## Francisella tularensis FTN_1506 (Pilus assembly protein)

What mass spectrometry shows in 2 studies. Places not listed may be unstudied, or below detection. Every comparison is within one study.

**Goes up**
ldcF deletion vs wild type — Francisella novicida U112 (CIP56.12) bacterial cultures grown in MMH medium to late logarithmic phase — 2.3-fold (n=5)
lpxD1 null mutant vs wild type, both at 18 °C — membrane-enriched fraction of Francisella tularensis subsp. novicida U112 cultures — 3.3-fold (n=3)
lpxD1 null mutant vs wild type, both at 21 °C — membrane-enriched fraction of Francisella tularensis subsp. novicida U112 cultures — 2.4-fold (n=3)